1-Hydroxy-2-naphthoic acid

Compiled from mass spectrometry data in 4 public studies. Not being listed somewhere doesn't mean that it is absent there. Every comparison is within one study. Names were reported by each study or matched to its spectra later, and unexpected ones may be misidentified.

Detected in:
- blood serum (Homo sapiens) [1 study]
- blood serum (Homo sapiens with Plasmodium falciparum) [1 study]
- urine (Homo sapiens) [1 study]
- intestinal lumen (Homo sapiens) [1 study]
- stool (Homo sapiens) [1 study]
- feces (Homo sapiens) [1 study]